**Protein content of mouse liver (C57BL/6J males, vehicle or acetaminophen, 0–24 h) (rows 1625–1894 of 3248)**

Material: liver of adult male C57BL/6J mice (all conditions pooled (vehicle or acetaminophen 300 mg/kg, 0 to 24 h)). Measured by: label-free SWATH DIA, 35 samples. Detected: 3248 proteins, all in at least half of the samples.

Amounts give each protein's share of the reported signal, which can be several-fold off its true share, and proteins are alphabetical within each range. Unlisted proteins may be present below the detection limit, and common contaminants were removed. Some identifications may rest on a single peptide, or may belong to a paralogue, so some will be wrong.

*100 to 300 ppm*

| gene | description |
| --- | --- |
| Apex1 | DNA repair nuclease/redox regulator APEX1 |
| Atxn2 | Ataxin-2 |
| Baiap2l1 | BAR/IMD domain-containing adapter protein 2-like 1 |
| Cltb | Clathrin light chain B |
| Cyp4a12a | Cytochrome P450 4A12A |
| Eif5 | Eukaryotic translation initiation factor 5 |
| Exosc4 | Exosome complex component RRP41 |
| Gch1 | GTP cyclohydrolase 1 |
| Iigp1 | Interferon-inducible GTPase 1 |
| Irgm1 | Immunity-related GTPase family M protein 1 |
| Kif1c | Kinesin-like protein KIF1C |
| Nmd3 | 60S ribosomal export protein NMD3 |
| Raph1 | Ras association (RalGDS/AF-6) and pleckstrin homology domains 1 |
| Sec23ip | SEC23-interacting protein |
| Shroom2 | Protein Shroom2 |
| Tapt1 | Transmembrane anterior posterior transformation protein 1 |
| Thoc1 | THO complex subunit 1 |
| Tmem30a | Cell cycle control protein 50A |
| Tsn | Translin |
| Zmpste24 | CAAX prenyl protease 1 homolog |

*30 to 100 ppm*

| gene | name |
| --- | --- |
| Abca6 | ATP-binding cassette sub-family A member 6 |
| Abcf2 | ATP-binding cassette sub-family F member 2 |
| Abhd11 | sn-1-specific diacylglycerol lipase ABHD11 |
| Acat3 | Acetyl-Coenzyme A acetyltransferase 3 |
| Acbd3 | Golgi resident protein GCP60 |
| Acp1 | Low molecular weight phosphotyrosine protein phosphatase |
| Acta2/Actg2/Actc1 | Actin, aortic smooth muscle |
| Actr3 | Actin-related protein 3 |
| Aip | AH receptor-interacting protein |
| Ak4 | Adenylate kinase 4, mitochondrial |
| Ap2a2 | AP-2 complex subunit alpha-2 |
| Ap2b1 | AP-2 complex subunit beta |
| Ap3d1 | AP-3 complex subunit delta-1 |
| Apoa5 | Apolipoprotein A-V |
| Arfgef2 | Brefeldin A-inhibited guanine nucleotide-exchange protein 2 |
| Arhgap1 | Rho GTPase-activating protein 1 |
| As3mt | Arsenite methyltransferase |
| Atp1b1 | Sodium/potassium-transporting ATPase subunit beta-1 |
| Atp6v1b2 | V-type proton ATPase subunit B, brain isoform |
| Atrx | Transcriptional regulator ATRX |
| Babam1 | BRISC and BRCA1-A complex member 1 |
| Bckdhb | 2-oxoisovalerate dehydrogenase subunit beta, mitochondrial |
| Bmp2k | BMP-2-inducible protein kinase |
| Btf3 | Transcription factor BTF3 |
| C4b | Complement C4-B |
| Ca1 | Carbonic anhydrase 1 |
| Capzb | F-actin-capping protein subunit beta |
| Ccdc25 | Coiled-coil domain-containing protein 25 |
| Ccdc93 | Coiled-coil domain-containing protein 93 |
| Cct2 | T-complex protein 1 subunit beta |
| Ces1b | Carboxylic ester hydrolase |
| Ces2c | Acylcarnitine hydrolase |
| Ces2e | Pyrethroid hydrolase Ces2e |
| Cldn3 | Claudin-3 |
| Clip1 | CAP-Gly domain-containing linker protein 1 |
| Cnn3 | Calponin-3 |
| Commd1 | COMM domain-containing protein 1 |
| Copb2 | Coatomer subunit beta' |
| Cops4 | COP9 signalosome complex subunit 4 |
| Coro1b | Coronin-1B |
| Crkl | Crk-like protein |
| Cryl1 | Lambda-crystallin homolog |
| Cxadr | Coxsackievirus and adenovirus receptor homolog |
| Cyb5b | Cytochrome b5 type B |
| Cyp2c70 | Cytochrome P450 2C70 |
| Cyp3a25 | Cytochrome P450 3A25 |
| Cyp51a1 | Lanosterol 14-alpha demethylase |
| Ddost | Dolichyl-diphosphooligosaccharide--protein glycosyltransferase 48 kDa subunit |
| Ddx19a | ATP-dependent RNA helicase DDX19A |
| Ddx23 | RNA helicase |
| Ddx31 | ATP-dependent DNA helicase DDX31 |
| Ddx46 | Probable ATP-dependent RNA helicase DDX46 |
| Ddx6 | Probable ATP-dependent RNA helicase DDX6 |
| Dhrs4 | Dehydrogenase/reductase SDR family member 4 |
| Dhtkd1 | 2-oxoadipate dehydrogenase complex component E1 |
| Dnajb6 | DnaJ homolog subfamily B member 6 |
| Dnajc7 | DnaJ homolog subfamily C member 7 |
| Dock5 | Dedicator of cytokinesis protein 5 |
| Dpysl2 | Dihydropyrimidinase-related protein 2 |
| Drg2 | Developmentally-regulated GTP-binding protein 2 |
| Dstn | Destrin |
| Ecpas | Proteasome adapter and scaffold protein ECM29 |
| Efl1 | Elongation factor-like GTPase 1 |
| Ehd3 | EH domain-containing protein 3 |
| Eif2s3y | Eukaryotic translation initiation factor 2 subunit 3, Y-linked |
| Eif3b | Eukaryotic translation initiation factor 3 subunit B |
| Eif3c | Eukaryotic translation initiation factor 3 subunit C |
| Eif3k | Eukaryotic translation initiation factor 3 subunit K |
| Eif3l | Eukaryotic translation initiation factor 3 subunit L |
| Eif4b | Eukaryotic translation initiation factor 4B |
| Eif5b | Eukaryotic translation initiation factor 5B |
| Elmo3 | Engulfment and cell motility protein 3 |
| Ergic2 | Endoplasmic reticulum-Golgi intermediate compartment protein 2 |
| Ero1b | ERO1-like protein beta |
| Esyt2 | Extended synaptotagmin-2 |
| F2 | Prothrombin |
| Fabp2 | Fatty acid-binding protein, intestinal |
| Farsa | Phenylalanine--tRNA ligase alpha subunit |
| Fbxo34 | F-box only protein 34 |
| Fggy | FGGY carbohydrate kinase domain-containing protein |
| Fkbp15 | FK506-binding protein 15 |
| Gfus | GDP-L-fucose synthase |
| Gnai3 | Guanine nucleotide-binding protein G(i) subunit alpha-3 |
| Gnb2 | Guanine nucleotide-binding protein G(I)/G(S)/G(T) subunit beta-2 |
| Gne | Bifunctional UDP-N-acetylglucosamine 2-epimerase/N-acetylmannosamine kinase |
| Gorasp2 | Golgi reassembly-stacking protein 2 |
| Gspt1 | Eukaryotic peptide chain release factor GTP-binding subunit ERF3A |
| Gstm7 | Glutathione S-transferase Mu 7 |
| Gstt3 | Glutathione S-transferase theta-3 |
| Guk1 | Guanylate kinase |
| Gys2 | Glycogen [starch] synthase, liver |
| Heatr5b | HEAT repeat-containing protein 5B |
| Herc1 | HECT and RLD domain-containing E3 ubiquitin protein ligase family member 1 |
| Hip1r | Huntingtin-interacting protein 1-related protein |
| Hk1 | Hexokinase-1 |
| Hook1 | Protein Hook homolog 1 |
| Hsdl2 | Hydroxysteroid dehydrogenase-like protein 2 |
| Htt | Huntingtin |
| Iars2 | Isoleucine--tRNA ligase, mitochondrial |
| Ifih1 | Interferon-induced helicase C domain-containing protein 1 |
| Igf2r | Cation-independent mannose-6-phosphate receptor |
| Igha | Immunoglobulin heavy constant alpha |
| Igkv17-121 | Immunoglobulin kappa variable 17-127 |
| Ilkap | Integrin-linked kinase-associated serine/threonine phosphatase 2C |
| Inpp5d | Phosphatidylinositol 3,4,5-trisphosphate 5-phosphatase 1 |
| Ipo7 | Importin-7 |
| Itih2 | Inter-alpha-trypsin inhibitor heavy chain H2 |
| Jak1 | Tyrosine-protein kinase JAK1 |
| Kpnb1 | Importin subunit beta-1 |
| Letmd1 | LETM1 domain-containing protein 1 |
| Lgals1 | Galectin-1 |
| Lgals8 | Galectin-8 |
| Lhpp | Phospholysine phosphohistidine inorganic pyrophosphate phosphatase |
| Lrrc59 | Leucine-rich repeat-containing protein 59 |
| Lzic | Protein LZIC |
| Map2k2 | Dual specificity mitogen-activated protein kinase kinase 2 |
| Mcts1 | Malignant T-cell-amplified sequence 1 |
| Met | Hepatocyte growth factor receptor |
| Mfn2 | Mitofusin-2 |
| Mif | Macrophage migration inhibitory factor |
| Mix23 | Protein MIX23 |
| Mocos | Molybdenum cofactor sulfurase |
| Mocs1 | Molybdenum cofactor biosynthesis protein 1 |
| Mogs | Mannosyl-oligosaccharide glucosidase |
| Mpp7 | MAGUK p55 subfamily member 7 |
| Mprip | Myosin phosphatase Rho-interacting protein |
| Mrpl28 | Large ribosomal subunit protein bL28m |
| Mrpl38 | Large ribosomal subunit protein mL38 |
| Mrpl39 | Large ribosomal subunit protein mL39 |
| Mrps35 | Small ribosomal subunit protein mS35 |
| Msh6 | DNA mismatch repair protein Msh6 |
| Mtarc1 | Mitochondrial amidoxime-reducing component 1 |
| Mtm1 | Myotubularin |
| Mtmr12 | Myotubularin-related protein 12 |
| Myo1c | Unconventional myosin-Ic |
| Nadk | NAD kinase |
| Napa | Alpha-soluble NSF attachment protein |
| Napg | Gamma-soluble NSF attachment protein |
| Nbas | Neuroblastoma-amplified sequence |
| Ndufa13 | NADH dehydrogenase [ubiquinone] 1 alpha subcomplex subunit 13 |
| Ndufa7 | NADH dehydrogenase [ubiquinone] 1 alpha subcomplex subunit 7 |
| Ndufb9 | NADH dehydrogenase [ubiquinone] 1 beta subcomplex subunit 9 |
| Ndufs7 | NADH dehydrogenase [ubiquinone] iron-sulfur protein 7, mitochondrial |
| Ndufs8 | NADH dehydrogenase [ubiquinone] iron-sulfur protein 8, mitochondrial |
| Ndufv3 | NADH dehydrogenase [ubiquinone] flavoprotein 3, mitochondrial |
| Nipsnap3b | Protein NipSnap homolog 3B |
| Nsun2 | RNA cytosine C(5)-methyltransferase NSUN2 |
| Nsun6 | tRNA (cytosine(72)-C(5))-methyltransferase NSUN6 |
| Nudt19 | Acyl-coenzyme A diphosphatase NUDT19 |
| Nudt5 | ADP-sugar pyrophosphatase |
| Nup160 | Nuclear pore complex protein Nup160 |
| Nup210 | Nuclear pore membrane glycoprotein 210 |
| Olfr523 | Olfactory receptor |
| Otulin | Ubiquitin thioesterase otulin |
| Pak2 | Serine/threonine-protein kinase PAK 2 |
| Pcbd2 | Pterin-4-alpha-carbinolamine dehydratase 2 |
| Pcbp2 | Poly(rC)-binding protein 2 |
| Pdap1 | 28 kDa heat- and acid-stable phosphoprotein |
| Pde4c | 3',5'-cyclic-AMP phosphodiesterase 4C |
| Pdlim5 | PDZ and LIM domain protein 5 |
| Pef1 | Peflin |
| Pex7 | Peroxisomal targeting signal 2 receptor |
| Pgm3 | Phosphoacetylglucosamine mutase |
| Pgp | Glycerol-3-phosphate phosphatase |
| Pi4ka | Phosphatidylinositol 4-kinase alpha |
| Pitpna | Phosphatidylinositol transfer protein alpha isoform |
| Pla2g6 | 85/88 kDa calcium-independent phospholipase A2 |
| Plod1 | Procollagen-lysine,2-oxoglutarate 5-dioxygenase 1 |
| Pmm2 | Phosphomannomutase 2 |
| Pnpt1 | Polyribonucleotide nucleotidyltransferase 1, mitochondrial |
| Ppa2 | Inorganic pyrophosphatase 2, mitochondrial |
| Ppat | Amidophosphoribosyltransferase |
| Ppp5c | Serine/threonine-protein phosphatase 5 |
| Prmt3 | Protein arginine N-methyltransferase 3 |
| Prpf40a | Pre-mRNA-processing factor 40 homolog A |
| Psmb7 | Proteasome subunit beta type-7 |
| Psmd9 | 26S proteasome non-ATPase regulatory subunit 9 |
| Ptcd2 | Pentatricopeptide repeat-containing protein 2, mitochondrial |
| Ptgr2 | Prostaglandin reductase 2 |
| Ptp4a1 | Protein tyrosine phosphatase type IVA 1 |
| Ptrh2 | Peptidyl-tRNA hydrolase 2, mitochondrial |
| Rab21 | Ras-related protein Rab-21 |
| Rab35 | Ras-related protein Rab-35 |
| Rad23b | UV excision repair protein RAD23 homolog B |
| Ranbp2 | E3 SUMO-protein ligase RanBP2 |
| Rangap1 | Ran GTPase-activating protein 1 |
| Rassf8 | Ras association domain-containing protein 8 |
| Raver1 | Ribonucleoprotein PTB-binding 1 |
| Rbks | Ribokinase |
| Rbm12 | RNA-binding protein 12 |
| Rbm15 | RNA-binding protein 15 |
| Rfk | Riboflavin kinase |
| Rhot1 | Mitochondrial Rho GTPase 1 |
| Rnmt | mRNA cap guanine-N(7) methyltransferase |
| Rpl18a | Large ribosomal subunit protein eL20 |
| Rpl24 | Large ribosomal subunit protein eL24 |
| Rpl28 | Large ribosomal subunit protein eL28 |
| Rps20 | Small ribosomal subunit protein uS10 |
| Rps26 | Small ribosomal subunit protein eS26 |
| Rps28 | Small ribosomal subunit protein eS28 |
| Rtn4 | Reticulon-4 |
| Scamp1 | Secretory carrier-associated membrane protein 1 |
| Scrn2 | Secernin-2 |
| Sdhd | Succinate dehydrogenase [ubiquinone] cytochrome b small subunit, mitochondrial |
| Sec16a | Protein transport protein Sec16A |
| Sec24a | Protein transport protein Sec24A |
| Sec62 | Translocation protein SEC62 |
| Senp3 | Sentrin-specific protease 3 |
| Septin11 | Septin-11 |
| Serpinc1 | Antithrombin-III |
| Sf3a3 | Splicing factor 3A subunit 3 |
| Sigmar1 | Sigma non-opioid intracellular receptor 1 |
| Slc25a12 | Electrogenic aspartate/glutamate antiporter SLC25A12, mitochondrial |
| Slc29a1 | Equilibrative nucleoside transporter 1 |
| Slmap | Sarcolemmal membrane-associated protein |
| Smc3 | Structural maintenance of chromosomes protein 3 |
| Snrpd1 | Small nuclear ribonucleoprotein Sm D1 |
| Sntb1 | Beta-1-syntrophin |
| Snx27 | Sorting nexin-27 |
| Ssb | Lupus La protein homolog |
| Ssr1 | Translocon-associated protein subunit alpha |
| Strn3 | Striatin-3 |
| Sumo2 | Small ubiquitin-related modifier 2 |
| Supt5h | Transcription elongation factor SPT5 |
| Svil | Supervillin |
| Synj2bp | Synaptojanin-2-binding protein |
| Tapbp | Tapasin |
| Tax1bp1 | Tax1-binding protein 1 homolog |
| Tbrg4 | FAST kinase domain-containing protein 4 |
| Tln2 | Talin-2 |
| Tmed9 | Transmembrane emp24 domain-containing protein 9 |
| Tmem135 | Transmembrane protein 135 |
| Tmem214 | Transmembrane protein 214 |
| Tmem256 | Transmembrane protein 256 |
| Txnrd2 | Thioredoxin reductase 2, mitochondrial |
| Ube2d3/Ube2d1/Ube2d2 | Ubiquitin-conjugating enzyme E2 D3 |
| Ube2v1 | Ubiquitin-conjugating enzyme E2 variant 1 |
| Ubtf | Nucleolar transcription factor 1 |
| Uchl5 | Ubiquitin carboxyl-terminal hydrolase isozyme L5 |
| Usp19 | Ubiquitin carboxyl-terminal hydrolase 19 |
| Utp3 | Something about silencing protein 10 |
| Vat1 | Synaptic vesicle membrane protein VAT-1 homolog |
| Vav2 | Guanine nucleotide exchange factor VAV2 |
| Vps13a | Intermembrane lipid transfer protein VPS13A |
| Vps13d | Vacuolar protein sorting 13D |
| Vps36 | Vacuolar protein-sorting-associated protein 36 |
| Vps51 | Vacuolar protein sorting-associated protein 51 homolog |
| Xylb | Xylulose kinase |
| Zc3h15 | Zinc finger CCCH domain-containing protein 15 |
| Znf385a | Zinc finger protein 385A |